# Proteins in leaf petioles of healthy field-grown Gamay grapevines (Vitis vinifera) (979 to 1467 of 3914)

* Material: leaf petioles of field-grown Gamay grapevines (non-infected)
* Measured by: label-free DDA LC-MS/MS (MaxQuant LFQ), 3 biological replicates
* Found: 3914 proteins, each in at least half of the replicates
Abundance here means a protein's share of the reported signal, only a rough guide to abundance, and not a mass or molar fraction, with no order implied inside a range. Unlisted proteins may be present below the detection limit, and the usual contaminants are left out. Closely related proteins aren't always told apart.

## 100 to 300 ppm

| gene | name |
| --- | --- |
| CCD1 | 9,10[9,10]carotenoid cleavage dioxygenase |
| hppA | Uncharacterized protein |
| ifrl6 | Isoflavone reductase-like protein 6 |
| METK3 | S-adenosylmethionine synthase 3 |
| msrA | Uncharacterized protein |
| pr10.7 | Bet v I/Major latex protein domain-containing protein |
| TIP1 | Uncharacterized protein |
| VITISV_002505 | DUF642 domain-containing protein |
| VITISV_004873 | Polyadenylate-binding protein |
| VITISV_005886 | (S)-2-hydroxy-acid oxidase |
| VITISV_006147 | BURP domain-containing protein |
| VITISV_006999 | Mitochondrial import receptor subunit TOM9-2 |
| VITISV_008125 | Selenoprotein H |
| VITISV_012544 | Glycosyltransferase |
| VITISV_012676 | NAD-dependent epimerase/dehydratase domain-containing protein |
| VITISV_013162 | Patellin-3 |
| VITISV_018410 | Elongation factor 1-alpha |
| VITISV_019701 | DUF7705 domain-containing protein |
| VITISV_020300 | UDP-glucose 6-dehydrogenase |
| VITISV_025150 | RRM domain-containing protein |
| VITISV_028551 | 5-methyltetrahydropteroyltriglutamate--homocysteine S-methyltransferase |
| VITISV_029655 | protein-serine/threonine phosphatase |
| VITISV_030009 | Thioredoxin M-type, chloroplastic |
| VITISV_030086 | Pectinesterase inhibitor domain-containing protein |
| VITISV_030793 | PsbP C-terminal domain-containing protein |
| VITISV_030871 | DUF4057 domain-containing protein |
| VITISV_033628 | Fumarylacetoacetase |
| VITISV_039824 | Xyloglucan endotransglucosylase/hydrolase |
| VITISV_039944 | Transmembrane protein |
| VITISV_040459 | Peptidyl-prolyl cis-trans isomerase |
| VITISV_043773 | alpha-glucosidase |
| VIT_00s0179g00300 | MPBQ/MBSQ family SAM-binding methyltransferase profile domain-containing protein |
| VIT_00s0184g00110 | DOMON domain-containing protein |
| VIT_00s0186g00020 | Small ubiquitin-related modifier |
| VIT_00s0225g00130 | Aminotransferase class I/classII large domain-containing protein |
| VIT_00s0252g00110 | Alpha-carbonic anhydrase domain-containing protein |
| VIT_00s0260g00080 | 60S ribosomal protein L32-1 |
| VIT_00s0283g00020 | Ribonuclease |
| VIT_00s0291g00100 | ABC transporter B family member 26, chloroplastic |
| VIT_00s0299g00070 | O-fucosyltransferase family protein |
| VIT_00s0370g00020 | Clathrin light chain |
| VIT_00s0490g00010 | Uncharacterized protein |
| VIT_00s0601g00030 | ADP-ribosylation factor-like protein 8a |
| VIT_00s0868g00020 | Histone H2A |
| VIT_00s1995g00010 | phosphoenolpyruvate carboxykinase (ATP) |
| VIT_01s0011g00470 | Purple acid phosphatase |
| VIT_01s0011g01050 | EGF-like calcium-binding domain-containing protein |
| VIT_01s0011g01300 | Rhamnogalacturonase A/B/Epimerase-like pectate lyase domain-containing protein |
| VIT_01s0011g01660 | Vesicle-associated membrane protein 726 |
| VIT_01s0011g01900 | GST C-terminal domain-containing protein |
| VIT_01s0011g05360 | HMG-Y-related protein A |
| VIT_01s0011g05450 | Protein plant cadmium resistance 2 |
| VIT_01s0137g00240 | Pectate lyase |
| VIT_01s0150g00460 | Xyloglucan endotransglucosylase/hydrolase |
| VIT_02s0012g00560 | Tobamovirus multiplication protein 2A |
| VIT_02s0012g01850 | t-SNARE coiled-coil homology domain-containing protein |
| VIT_02s0012g01860 | RRM domain-containing protein |
| VIT_02s0025g01050 | UBC core domain-containing protein |
| VIT_02s0025g01330 | Rhamnogalacturonase A/B/Epimerase-like pectate lyase domain-containing protein |
| VIT_03s0017g01700 | Glycine cleavage system H protein |
| VIT_03s0038g01340 | CHCH domain-containing protein |
| VIT_03s0038g01820 | Translocon-associated protein subunit alpha |
| VIT_03s0038g02500 | SKP1-like protein |
| VIT_03s0038g02510 | glycerate dehydrogenase |
| VIT_03s0038g03430 | Expansin-like A2 |
| VIT_03s0063g01110 | Probable N-acetyl-gamma-glutamyl-phosphate reductase, chloroplastic |
| VIT_03s0063g02450 | Coatomer subunit gamma |
| VIT_03s0088g01190 | Malate dehydrogenase |
| VIT_04s0008g00490 | Profilin |
| VIT_04s0008g00640 | ENTH domain-containing protein |
| VIT_04s0008g01000 | RNA helicase |
| VIT_04s0008g01530 | SHSP domain-containing protein |
| VIT_04s0008g03050 | acetylglutamate kinase |
| VIT_04s0008g06490 | ER membrane protein complex subunit 7 beta-sandwich domain-containing protein |
| VIT_04s0008g06540 | Eukaryotic translation initiation factor 5A |
| VIT_04s0023g00410 | Photosystem I reaction center subunit XI, chloroplastic |
| VIT_04s0023g00600 | Isopentenyl diphosphate isomerase II(IPI2) |
| VIT_04s0023g02280 | Salicylate carboxymethyltransferase |
| VIT_04s0023g03620 | 26S proteasome non-ATPase regulatory subunit 4 homolog |
| VIT_04s0044g01140 | RRM domain-containing protein |
| VIT_05s0020g02220 | procollagen-proline 4-dioxygenase |
| VIT_05s0020g03500 | Prefoldin subunit 2 |
| VIT_05s0020g04110 | Early light-induced protein 1, chloroplastic |
| VIT_05s0051g00650 | Probable voltage-gated potassium channel subunit beta |
| VIT_05s0077g00450 | Small ribosomal subunit protein bS1c |
| VIT_05s0094g00100 | Peptidylprolyl isomerase |
| VIT_05s0094g01110 | ACT domain-containing protein |
| VIT_05s0094g01120 | 2-alkenal reductase [NAD(P)(+)] |
| VIT_05s0094g01160 | Enoyl reductase (ER) domain-containing protein |
| VIT_06s0004g00100 | RGS1-HXK1-interacting protein 1 |
| VIT_06s0004g01310 | Enoyl-[acyl-carrier-protein] reductase [NADH], chloroplastic |
| VIT_06s0004g05920 | Proliferating cell nuclear antigen |
| VIT_06s0004g05960 | Maternal effect embryo arrest 59 |
| VIT_06s0004g06870 | ERBB-3 BINDING PROTEIN 1 |
| VIT_06s0004g07110 | Gamma-interferon-inducible lysosomal thiol reductase |
| VIT_06s0004g08150 | Trans-cinnamate 4-monooxygenase |
| VIT_06s0009g02550 | Protein groES |
| VIT_06s0009g03740 | alanine--glyoxylate transaminase |
| VIT_06s0080g00940 | cyanoalanine nitrilase |
| VIT_07s0005g00070 | Uncharacterized protein |
| VIT_07s0005g02270 | non-specific serine/threonine protein kinase |
| VIT_07s0005g03140 | Peptidase A1 domain-containing protein |
| VIT_07s0005g04970 | NADH dehydrogenase [ubiquinone] 1 alpha subcomplex subunit 13 |
| VIT_07s0031g00920 | Uncharacterized protein |
| VIT_07s0031g00980 | Bifunctional aspartate aminotransferase and glutamate/aspartate-prephenate aminotransferase |
| VIT_07s0031g01190 | MICOS complex subunit MIC60 |
| VIT_07s0031g01330 | alanine--glyoxylate transaminase |
| VIT_07s0129g00090 | 60S ribosomal protein L26-1 |
| VIT_07s0141g00040 | protein-serine/threonine phosphatase |
| VIT_07s0141g00840 | Gnk2-homologous domain-containing protein |
| VIT_08s0007g00130 | Heat shock cognate 70 kDa protein |
| VIT_08s0007g00290 | Pectin acetylesterase |
| VIT_08s0007g01570 | fructose-bisphosphatase |
| VIT_08s0007g02800 | Lysosomal Pro-X carboxypeptidase |
| VIT_08s0007g03340 | Ribosomal protein |
| VIT_08s0007g03440 | AB hydrolase-1 domain-containing protein |
| VIT_08s0007g05370 | Strictosidine synthase conserved region domain-containing protein |
| VIT_08s0007g05970 | Calcineurin-like phosphoesterase domain-containing protein |
| VIT_08s0007g06190 | TBCC domain-containing protein 1 |
| VIT_08s0007g07530 | NADPH-dependent aldehyde reductase-like protein, chloroplastic |
| VIT_08s0040g00600 | NAC-A/B domain-containing protein |
| VIT_08s0040g01130 | Carboxypeptidase |
| VIT_08s0040g02090 | J domain-containing protein |
| VIT_08s0040g02670 | Uncharacterized protein |
| VIT_08s0040g03320 | Arginine biosynthesis bifunctional protein ArgJ, chloroplastic |
| VIT_08s0058g00820 | Uncharacterized protein |
| VIT_09s0002g00150 | Protein kinase domain-containing protein |
| VIT_09s0002g00970 | 40S ribosomal protein S29 |
| VIT_09s0002g02150 | Histone-binding protein RBBP4-like N-terminal domain-containing protein |
| VIT_09s0002g02290 | Beta-galactosidase |
| VIT_09s0002g02330 | Uncharacterized protein |
| VIT_09s0002g02400 | PRA1 family protein |
| VIT_09s0002g04320 | Photosystem I reaction center subunit VI |
| VIT_09s0002g04330 | Small ribosomal subunit protein uS17c |
| VIT_09s0002g05600 | ABC transporter domain-containing protein |
| VIT_09s0002g05730 | Serine aminopeptidase S33 domain-containing protein |
| VIT_09s0018g01800 | Acid phosphatase 1 |
| VIT_10s0003g01640 | NAD(P)-binding domain-containing protein |
| VIT_10s0003g03260 | Prefoldin subunit 6 |
| VIT_10s0003g03340 | Uncharacterized protein |
| VIT_10s0003g03410 | Uncharacterized protein |
| VIT_10s0003g03510 | Calcyclin-binding protein |
| VIT_10s0071g01100 | Alpha-galactosidase |
| VIT_10s0071g01160 | Ferredoxin-thioredoxin reductase, variable chain |
| VIT_10s0116g00590 | Pectinesterase |
| VIT_10s0116g01660 | Lactoylglutathione lyase |
| VIT_11s0016g00220 | glucan endo-1,3-beta-D-glucosidase |
| VIT_11s0016g01380 | KH type-2 domain-containing protein |
| VIT_11s0016g02200 | Beta-galactosidase |
| VIT_11s0016g02680 | asparagine--tRNA ligase |
| VIT_11s0016g05580 | MBD domain-containing protein |
| VIT_11s0037g00070 | NADP-dependent glyceraldehyde-3-phosphate dehydrogenase |
| VIT_11s0118g00590 | Transmembrane protein |
| VIT_11s0118g00670 | Large ribosomal subunit protein eL14 domain-containing protein |
| VIT_11s0206g00110 | Lysosomal Pro-X carboxypeptidase |
| VIT_12s0028g02650 | Ras-related protein Rab11B |
| VIT_12s0035g00280 | Transmembrane 9 superfamily member |
| VIT_12s0057g00020 | Protein thylakoid formation 1, chloroplastic |
| VIT_12s0059g00230 | AB hydrolase-1 domain-containing protein |
| VIT_12s0059g00810 | Endoplasmic reticulum transmembrane protein |
| VIT_12s0142g00610 | Citrate synthase |
| VIT_12s0178g00020 | Endoplasmic reticulum-Golgi intermediate compartment protein 3 |
| VIT_13s0019g00510 | 2-oxoglutarate dehydrogenase, mitochondrial |
| VIT_13s0019g02490 | Cucumisin |
| VIT_13s0064g01450 | Thioredoxin-like protein Clot |
| VIT_13s0067g02940 | Amidohydrolase 3 domain-containing protein |
| VIT_13s0067g02950 | Macro domain-containing protein |
| VIT_13s0067g03470 | glutathione transferase |
| VIT_13s0073g00560 | DnaJ protein-like |
| VIT_13s0084g00110 | ABC transporter domain-containing protein |
| VIT_13s0106g00620 | Scaffold protein Nfu/NifU N-terminal domain-containing protein |
| VIT_13s0147g00220 | ACT domain-containing protein ACR |
| VIT_13s0156g00180 | Citrate synthase |
| VIT_14s0006g00250 | Cysteine-rich repeat secretory protein 60 |
| VIT_14s0006g03040 | Ubiquitin receptor RAD23 |
| VIT_14s0030g00740 | Acyl carrier protein |
| VIT_14s0066g00140 | RRM domain-containing protein |
| VIT_14s0066g00800 | DUF1421 domain-containing protein |
| VIT_14s0066g01110 | 50S ribosomal protein L12, chloroplastic |
| VIT_14s0068g01120 | Alpha-mannosidase |
| VIT_14s0068g01370 | Translocon-associated protein subunit beta |
| VIT_14s0081g00080 | Prefoldin subunit 4 |
| VIT_14s0081g00700 | Peptidyl-prolyl cis-trans isomerase |
| VIT_14s0108g01440 | T4P13.26 protein |
| VIT_14s0128g00760 | AB hydrolase-1 domain-containing protein |
| VIT_14s0171g00490 | Glucose-6-phosphate 1-dehydrogenase |
| VIT_15s0021g00480 | Dynamin-related protein 1E |
| VIT_15s0021g00540 | Uncharacterized protein |
| VIT_15s0021g02050 | Phosphoglycerate mutase-like protein 1 |
| VIT_15s0024g00390 | Large ribosomal subunit protein uL3c |
| VIT_15s0024g00650 | Upstream activation factor subunit spp27 |
| VIT_15s0046g03590 | Short-chain dehydrogenase/reductase |
| VIT_15s0048g00420 | arginase |
| VIT_15s0048g02980 | Uncharacterized protein |
| VIT_16s0013g00610 | Protein mago nashi-like 2 |
| VIT_16s0022g02200 | Subtilisin-like protease SBT1.3 |
| VIT_16s0022g02320 | phosphoglucomutase (alpha-D-glucose-1,6-bisphosphate-dependent) |
| VIT_16s0098g00830 | NAC-A/B domain-containing protein |
| VIT_16s0098g01910 | Germin-like protein |
| VIT_17s0000g00980 | 60S ribosomal protein L7a |
| VIT_17s0000g02260 | Aldose 1-epimerase |
| VIT_17s0000g04270 | PPIase cyclophilin-type domain-containing protein |
| VIT_17s0000g05030 | UDP-arabinopyranose mutase |
| VIT_17s0000g06270 | malate dehydrogenase |
| VIT_17s0000g06450 | ribulose-phosphate 3-epimerase |
| VIT_17s0000g08830 | Heme-binding protein 2 |
| VIT_17s0000g09110 | 60S ribosomal protein L27a-3 |
| VIT_17s0000g09700 | Protein SIEVE ELEMENT OCCLUSION B |
| VIT_18s0001g00480 | CCT-beta |
| VIT_18s0001g05270 | Endoplasmic reticulum-Golgi intermediate compartment protein 3 |
| VIT_18s0001g08010 | PB1 domain-containing protein |
| VIT_18s0001g09910 | beta-aspartyl-peptidase |
| VIT_18s0001g10780 | Succinate dehydrogenase subunit 5, mitochondrial |
| VIT_18s0001g11750 | Small ribosomal subunit protein uS9c |
| VIT_18s0001g12290 | Outer envelope pore protein 24, chloroplastic |
| VIT_18s0001g12370 | Glucose-6-phosphate isomerase |
| VIT_18s0001g12680 | Uncharacterized protein |
| VIT_18s0072g00810 | Complex III subunit VI |
| VIT_18s0122g00890 | Dolichyl-diphosphooligosaccharide--protein glycosyltransferase subunit 1 |
| VIT_19s0014g02230 | Small ribosomal subunit protein bS20c |
| VIT_19s0015g00910 | MPN domain-containing protein |
| VIT_19s0085g00820 | Inosine-5-monophosphate dehydrogenase |
| VIT_19s0085g01130 | THAP4-like heme-binding domain-containing protein |
| VIT_19s0177g00200 | Phytocyanin domain-containing protein |

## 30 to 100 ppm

| gene | protein |
| --- | --- |
| ACO1 | 1-aminocyclopropane-1-carboxylic acid oxidase 1 |
| ADH3 | Alcohol dehydrogenase 3 |
| atp8 | ATPase subunit 8 |
| atpE | ATP synthase epsilon chain, chloroplastic |
| EIF6 | Eukaryotic translation initiation factor 6 |
| GDH | L-galactose dehydrogenase |
| HT8 | Hexose transporter |
| Lip | Putative GDSL-motif lipase |
| OPR3 | 12-oxophytodienoate reductase 3 protein |
| PFP-BETA | Pyrophosphate--fructose 6-phosphate 1-phosphotransferase subunit beta |
| Q850K5 | Non-specific lipid-transfer protein |
| VITISV_004451 | Protein RALF-like 33 |
| VITISV_004987 | DNA/RNA-binding protein Alba-like domain-containing protein |
| VITISV_006765 | Uncharacterized protein |
| VITISV_007608 | Adenosine kinase |
| VITISV_008675 | Pectate lyase |
| VITISV_018341 | Uncharacterized protein |
| VITISV_018475 | 40S ribosomal protein S14 |
| VITISV_018906 | Glycine-rich protein 2 |
| VITISV_022545 | Uncharacterized protein |
| VITISV_022591 | FAS1 domain-containing protein |
| VITISV_023017 | SCP domain-containing protein |
| VITISV_023045 | RRM domain-containing protein |
| VITISV_024553 | Integrase catalytic domain-containing protein |
| VITISV_027247 | 25.3 kDa vesicle transport protein |
| VITISV_028305 | Translocase of chloroplast |
| VITISV_029647 | Dirigent protein |
| VITISV_029831 | Amidase domain-containing protein |
| VITISV_030148 | C2 domain-containing protein |
| VITISV_031706 | C2 domain-containing protein |
| VITISV_032016 | Glycine cleavage system P protein |
| VITISV_032086 | Purple acid phosphatase |
| VITISV_033728 | GOST seven transmembrane domain-containing protein |
| VITISV_035811 | Tetraspanin-3 |
| VITISV_037281 | Haloacid dehalogenase-like hydrolase domain-containing protein Sgpp |
| VITISV_038770 | Ferredoxin |
| VITISV_038831 | GDSL esterase/lipase |
| VITISV_039682 | PsbP C-terminal domain-containing protein |
| VITISV_040398 | Type II peroxiredoxin 1 |
| VITISV_040755 | Pentacotripeptide-repeat region of PRORP domain-containing protein |
| VITISV_040977 | Beta-glucosidase 44 |
| VITISV_041107 | Stress-response A/B barrel domain-containing protein |
| VITISV_043885 | protein-disulfide reductase |
| VIT_00s0199g00150 | Cyanobacterial aminoacyl-tRNA synthetase CAAD domain-containing protein |
| VIT_00s0204g00040 | Cupin type-2 domain-containing protein |
| VIT_00s0220g00070 | Beta-glucosidase |
| VIT_00s0252g00050 | Uncharacterized protein |
| VIT_00s0252g00070 | Eukaryotic translation initiation factor 3 subunit E |
| VIT_00s0267g00030 | Membrane protein of ER body-like protein |
| VIT_00s0274g00090 | NAD(P)H dehydrogenase (quinone) |
| VIT_00s0283g00060 | Succinate dehydrogenase assembly factor 2, mitochondrial |
| VIT_00s0301g00030 | Secretory carrier-associated membrane protein |
| VIT_00s0317g00130 | 60S ribosomal protein L35 |
| VIT_00s0415g00080 | Fibronectin type III-like domain-containing protein |
| VIT_00s0510g00050 | Peptidase A1 domain-containing protein |
| VIT_00s0670g00010 | T-complex protein 1 subunit eta |
| VIT_00s0838g00020 | Small ribosomal subunit protein uS5 C-terminal domain-containing protein |
| VIT_00s1227g00010 | Coiled-coil-helix-coiled-coil-helix domain-containing protein 3, mitochondrial |
| VIT_00s1372g00020 | GTP-binding protein YPTM2 |
| VIT_00s1613g00010 | Syntaxin-51 |
| VIT_00s2576g00010 | Phosphoenolpyruvate carboxykinase (ATP) |
| VIT_00s2579g00010 | Phosphoserine aminotransferase |
| VIT_01s0011g02000 | Carboxypeptidase |
| VIT_01s0011g02930 | Aspartyl protease family protein 2 |
| VIT_01s0011g04950 | Nudix hydrolase domain-containing protein |
| VIT_01s0011g04990 | Protein groES |
| VIT_01s0011g06300 | Annexin |
| VIT_01s0026g00970 | Germin-like protein |
| VIT_01s0026g02110 | Uncharacterized protein |
| VIT_01s0026g02650 | K Homology domain-containing protein |
| VIT_01s0137g00630 | Alpha-galactosidase |
| VIT_01s0137g00720 | GDSL esterase/lipase |
| VIT_01s0150g00280 | Uncharacterized protein |
| VIT_02s0012g00580 | Methyltransferase |
| VIT_02s0025g00900 | 6-phosphogluconate dehydrogenase, decarboxylating |
| VIT_02s0025g03590 | Glutathione peroxidase |
| VIT_02s0025g03680 | Tubulin beta chain |
| VIT_02s0025g04500 | RanBD1 domain-containing protein |
| VIT_02s0025g04550 | Protein HOTHEAD |
| VIT_02s0025g04840 | Nudix hydrolase domain-containing protein |
| VIT_02s0154g00480 | 23.6 kDa heat shock protein, mitochondrial |
| VIT_02s0236g00100 | Bifunctional inhibitor/plant lipid transfer protein/seed storage helical domain-containing protein |
| VIT_03s0038g01380 | EF-hand domain-containing protein |
| VIT_03s0038g02000 | Amidase domain-containing protein |
| VIT_03s0038g03730 | SSD domain-containing protein |
| VIT_03s0038g04000 | Cysteine protease XCP1 |
| VIT_03s0063g02500 | Adenylyl cyclase-associated protein |
| VIT_03s0088g01170 | Proline iminopeptidase |
| VIT_03s0091g00240 | Alpha-L-fucosidase 2 |
| VIT_04s0008g00790 | Ribosomal eL28/Mak16 domain-containing protein |
| VIT_04s0008g03620 | ER membrane protein complex subunit 1 |
| VIT_04s0008g04700 | Histone H2A |
| VIT_04s0008g06880 | ER membrane protein complex subunit 4 |
| VIT_04s0008g07320 | protein-serine/threonine phosphatase |
| VIT_04s0023g00730 | Peptidase A1 domain-containing protein |
| VIT_04s0023g01320 | NAD(P)H dehydrogenase (quinone) |
| VIT_04s0023g02130 | mannan endo-1,4-beta-mannosidase |
| VIT_04s0023g03170 | GDP-mannose 4,6-dehydratase |
| VIT_04s0023g03690 | Proteasome subunit alpha type |
| VIT_04s0069g00960 | Uncharacterized protein |
| VIT_05s0020g02340 | Peptide-methionine (R)-S-oxide reductase |
| VIT_05s0062g01430 | glucan endo-1,3-beta-D-glucosidase |
| VIT_05s0077g00910 | Nascent polypeptide-associated complex subunit alpha-like UBA domain-containing protein |
| VIT_05s0077g01210 | dihydrolipoyl dehydrogenase |
| VIT_05s0077g01230 | small monomeric GTPase |
| VIT_05s0077g01990 | soluble epoxide hydrolase |
| VIT_05s0094g00820 | Rhodanese domain-containing protein |
| VIT_06s0004g00140 | Glucosidase 2 subunit beta |
| VIT_06s0004g01160 | Formate--tetrahydrofolate ligase |
| VIT_06s0004g02910 | RuvB-like helicase |
| VIT_06s0004g03100 | MLO-like protein |
| VIT_06s0004g04280 | ADF-H domain-containing protein |
| VIT_06s0004g04700 | Outer envelope pore protein 16, chloroplastic |
| VIT_06s0004g04720 | Mitochondrial import inner membrane translocase subunit |
| VIT_06s0004g07430 | PX domain-containing protein |
| VIT_06s0009g01990 | Glycosyltransferase |
| VIT_06s0061g00770 | Large ribosomal subunit protein bL9c |
| VIT_06s0080g00550 | RNA helicase |
| VIT_06s0080g00880 | Nicalin |
| VIT_06s0080g01080 | UBC core domain-containing protein |
| VIT_07s0005g00870 | Protein EXORDIUM-like 2 |
| VIT_07s0005g01530 | ATP-dependent Clp protease proteolytic subunit |
| VIT_07s0005g01840 | Patatin |
| VIT_07s0005g03660 | NECAP PHear domain-containing protein |
| VIT_07s0031g02490 | Prenylcysteine lyase domain-containing protein |
| VIT_07s0095g00730 | SAM domain-containing protein |
| VIT_07s0104g00960 | Histone H2A |
| VIT_07s0104g01080 | MPN domain-containing protein |
| VIT_08s0007g00740 | TOG domain-containing protein |
| VIT_08s0007g01630 | Tubulin beta chain |
| VIT_08s0007g01640 | Carbohydrate kinase PfkB domain-containing protein |
| VIT_08s0007g03010 | AB hydrolase-1 domain-containing protein |
| VIT_08s0007g03610 | monodehydroascorbate reductase (NADH) |
| VIT_08s0007g04800 | Carbonic anhydrase |
| VIT_08s0007g06150 | 60S ribosomal protein L6 |
| VIT_08s0007g07350 | Uncharacterized protein |
| VIT_08s0032g00470 | Beta-glucosidase BoGH3B |
| VIT_08s0032g00890 | Fibronectin type III-like domain-containing protein |
| VIT_08s0040g00470 | Calmodulin |
| VIT_08s0040g01710 | Phenylalanine ammonia-lyase |
| VIT_08s0040g02490 | Ras-related protein RABE1c |
| VIT_08s0040g03100 | glutathione transferase |
| VIT_08s0040g03300 | Histone H2A |
| VIT_08s0040g03360 | ADF-H domain-containing protein |
| VIT_08s0056g00500 | Uncharacterized protein |
| VIT_08s0058g00970 | Peroxidase |
| VIT_08s0058g01020 | Pulmonary surfactant-associated protein B |
| VIT_08s0058g01480 | mannan endo-1,4-beta-mannosidase |
| VIT_09s0002g01690 | Uncharacterized protein |
| VIT_09s0002g01760 | RNA helicase |
| VIT_09s0002g02500 | Ubiquitin carboxyl-terminal hydrolase |
| VIT_09s0002g04520 | Translation machinery-associated protein 7 |
| VIT_09s0002g04830 | RanBD1 domain-containing protein |
| VIT_09s0002g06460 | DNA/RNA-binding protein Alba-like domain-containing protein |
| VIT_09s0002g08670 | acetylornithine transaminase |
| VIT_10s0003g00190 | Single-stranded DNA binding protein Ssb-like OB fold domain-containing protein |
| VIT_10s0003g01100 | Senescence-specific cysteine protease SAG39 |
| VIT_10s0003g01360 | Oryzain alpha chain |
| VIT_10s0003g02120 | GDSL esterase/lipase |
| VIT_10s0003g02790 | DNA-binding protein |
| VIT_10s0003g03090 | NAD(P)-binding domain-containing protein |
| VIT_10s0042g00950 | Succinate--CoA ligase |
| VIT_10s0116g00940 | Calcium permeable stress-gated cation channel 1 |
| VIT_10s0116g01030 | Stigma-specific STIG1-like protein 3 |
| VIT_10s0597g00030 | Thioredoxin domain-containing protein |
| VIT_11s0016g00300 | Pectinesterase |
| VIT_11s0016g02080 | Serine aminopeptidase S33 domain-containing protein |
| VIT_11s0016g03440 | lactoylglutathione lyase |
| VIT_11s0016g04570 | Putative inactive receptor kinase |
| VIT_11s0052g01250 | Xyloglucan endotransglucosylase/hydrolase |
| VIT_11s0052g01650 | Pathogenesis-related protein PR-1 |
| VIT_11s0065g00360 | Biotin carboxylase |
| VIT_11s0103g00550 | Subtilisin-like protease SBT2.5 |
| VIT_12s0028g00410 | PPM-type phosphatase domain-containing protein |
| VIT_12s0028g00440 | PPM-type phosphatase domain-containing protein |
| VIT_12s0028g01090 | Reticulon-like protein |
| VIT_12s0028g03310 | protein-serine/threonine phosphatase |
| VIT_12s0034g01760 | Maternal effect embryo arrest 9 |
| VIT_12s0035g01130 | Elongation factor 1-gamma |
| VIT_12s0035g01150 | Uncharacterized protein |
| VIT_12s0057g00670 | Uncharacterized protein |
| VIT_12s0059g00770 | L-ascorbate oxidase-like |
| VIT_12s0059g02370 | Protein translation factor SUI1-like 1 |
| VIT_12s0121g00010 | Large ribosomal subunit protein uL29c |
| VIT_12s0134g00560 | Uncharacterized protein |
| VIT_12s0142g00190 | Uncharacterized protein |
| VIT_13s0019g00090 | DUF674 domain-containing protein |
| VIT_13s0019g01180 | glucan endo-1,3-beta-D-glucosidase |
| VIT_13s0019g02540 | Cucumisin |
| VIT_13s0019g03400 | Signal peptidase complex subunit 2 |
| VIT_13s0019g05360 | K Homology domain-containing protein |
| VIT_13s0064g00170 | Ribosomal protein |
| VIT_13s0064g00670 | Photosystem II 5 kDa protein, chloroplastic |
| VIT_13s0067g00900 | Phosphoinositide phospholipase C |
| VIT_13s0084g00050 | Cysteine proteinase inhibitor |
| VIT_13s0084g00060 | Uncharacterized protein |
| VIT_13s0147g00060 | 40S ribosomal protein S25 |
| VIT_13s0158g00140 | Sec16 Sec23-binding domain-containing protein |
| VIT_13s0175g00100 | SUN domain-containing protein |
| VIT_14s0006g00520 | glucan endo-1,3-beta-D-glucosidase |
| VIT_14s0006g01410 | fructokinase |
| VIT_14s0006g01790 | Beta-glucosidase 44 |
| VIT_14s0030g02020 | NADP-dependent oxidoreductase domain-containing protein |
| VIT_14s0060g01290 | Calreticulin |
| VIT_14s0060g01920 | PUA domain-containing protein |
| VIT_14s0066g00180 | Ras-related protein RABB1b |
| VIT_14s0066g00480 | RRM domain-containing protein |
| VIT_14s0066g00950 | Isocitrate dehydrogenase |
| VIT_14s0066g01080 | ADP-ribosylation factor |
| VIT_14s0066g01780 | Uncharacterized protein |
| VIT_14s0068g00260 | Carboxypeptidase |
| VIT_14s0108g00060 | DUF7906 domain-containing protein |
| VIT_14s0108g00080 | V-type proton ATPase subunit |
| VIT_15s0021g00830 | 10 kDa chaperonin 1, chloroplastic |
| VIT_15s0021g01760 | Palmitoyl-protein thioesterase 1 |
| VIT_15s0021g02230 | T-complex protein 1 subunit alpha |
| VIT_15s0021g02410 | Malate dehydrogenase |
| VIT_15s0046g01570 | chitinase |
| VIT_15s0046g02330 | Ribosomal RNA small subunit methyltransferase G |
| VIT_15s0046g02910 | 50S ribosomal protein L21, chloroplastic |
| VIT_15s0046g02930 | AT-hook motif nuclear-localized protein |
| VIT_15s0046g03340 | acetyl-CoA carboxytransferase |
| VIT_15s0048g01750 | Fasciclin-like arabinogalactan protein 10 |
| VIT_16s0022g00640 | BAG family molecular chaperone regulator 7 |
| VIT_16s0039g01030 | Probable glucan 1,3-alpha-glucosidase |
| VIT_16s0050g01160 | Plectin/eS10 N-terminal domain-containing protein |
| VIT_16s0050g02450 | UBA domain-containing protein |
| VIT_16s0098g00730 | Large ribosomal subunit protein uL6 alpha-beta domain-containing protein |
| VIT_16s0098g00970 | Uncharacterized protein |
| VIT_16s0098g01270 | Vacuolar protein sorting-associated protein 26A |
| VIT_17s0000g01690 | argininosuccinate synthase |
| VIT_17s0000g01740 | Putative aspartyl aminopeptidase |
| VIT_17s0000g01840 | 3-oxoacyl-[acyl-carrier-protein] reductase |
| VIT_17s0000g05240 | G3BP-like protein |
| VIT_17s0000g05820 | E2 ubiquitin-conjugating enzyme |
| VIT_17s0000g07610 | NADH-ubiquinone reductase complex 1 MLRQ subunit |
| VIT_17s0000g09690 | Protein-L-isoaspartate O-methyltransferase |
| VIT_17s0000g09780 | peptide-methionine (S)-S-oxide reductase |
| VIT_17s0000g09840 | Adenosylhomocysteinase |
| VIT_17s0000g10250 | 26S proteasome regulatory subunit RPN7 |
| VIT_18s0001g01940 | Co-chaperone protein p23 |
| VIT_18s0001g02260 | Proteasome subunit beta type |
| VIT_18s0001g02770 | Esterase |
| VIT_18s0001g03080 | LysM domain-containing protein |
| VIT_18s0001g05480 | Uncharacterized protein |
| VIT_18s0001g06150 | Protein EXORDIUM |
| VIT_18s0001g08260 | Xylulose kinase |
| VIT_18s0001g12830 | mannan endo-1,4-beta-mannosidase |
| VIT_18s0001g13000 | MHD domain-containing protein |
| VIT_18s0001g14040 | Endoglucanase |
| VIT_18s0041g01360 | Protein TIC 40, chloroplastic |
| VIT_18s0072g00770 | Fructose-1,6-bisphosphatase, cytosolic |
| VIT_18s0089g00010 | Leucine-rich repeat-containing N-terminal plant-type domain-containing protein |
| VIT_18s0089g01390 | Ycf3-interacting protein 1, chloroplastic |
| VIT_18s0122g00050 | J domain-containing protein |
| VIT_18s0122g00790 | Cysteine protease XCP2 |
| VIT_18s0122g01320 | Catalase |
| VIT_19s0014g02480 | Probable bifunctional methylthioribulose-1-phosphate dehydratase/enolase-phosphatase E1 1 |
| VIT_19s0014g04970 | KOW domain-containing protein |
| VIT_19s0015g00690 | RIN4 pathogenic type III effector avirulence factor Avr cleavage site domain-containing protein |
| VIT_19s0015g00700 | GOLD domain-containing protein |
| VIT_19s0015g01760 | Photosystem I reaction center subunit V, chloroplastic |
| VIT_19s0090g00280 | RRM domain-containing protein |
| VIT_19s0135g00060 | persulfide dioxygenase |
| VvGT6 | Glycosyltransferase |